## Probable small nuclear ribonucleoprotein F (B2O8.190) in Neurospora crassa

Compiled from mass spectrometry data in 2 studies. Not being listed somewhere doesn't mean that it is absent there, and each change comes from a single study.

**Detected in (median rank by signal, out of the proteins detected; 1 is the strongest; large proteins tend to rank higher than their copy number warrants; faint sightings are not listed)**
- conidia — no. 1400 of 3600 (1 study)
- cultured cells — no. 1400 of 2800 (1 study)
- mycelium — no. 1600 of 3600 (1 study)